Title: Metabolites identified across pooled tissues of camphor tree (Cinnamomum camphora)

The camphor tree, Cinnamomum camphora, is an evergreen of the laurel family (Lauraceae) known for its aromatic oils, lignans and alkaloids. Several of its tissues were analysed by liquid chromatography with tandem mass spectrometry, and the spectra were combined into one reference set. Compounds were named by matching fragment spectra against reference libraries. Because the tissues were pooled, this list cannot show which organ any compound came from.

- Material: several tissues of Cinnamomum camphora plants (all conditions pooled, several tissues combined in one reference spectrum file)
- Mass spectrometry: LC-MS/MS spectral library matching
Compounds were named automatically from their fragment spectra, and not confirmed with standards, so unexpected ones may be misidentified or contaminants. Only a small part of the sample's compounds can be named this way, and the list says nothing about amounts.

3,4,5-Trimethoxyphenol; 3,4-Dimethoxybenzaldehyde; 5'-Methylthioadenosine; Chlorogenic acid; Choline; Coclaurine; FA 18:4;O; Higenamine; Loliolide; N6-Threonylcarbamoyladenosine; Pantothenic acid; Phloretin; Phosphocholine; Reticuline.
Riboflavin; Sesamin; Sinapic acid; Syringaldehyde; Tryptophan.

Several compounds lie on the benzylisoquinoline alkaloid pathway: higenamine (norcoclaurine), coclaurine and reticuline, the branch-point precursor of the aporphine alkaloids typical of the laurel family. Phenylpropanoid-derived compounds also recur, including chlorogenic acid, sinapic acid, syringaldehyde and the lignan sesamin. The list is a small set of library matches and leaves out most of the tree's major constituents, such as its terpenoid oils.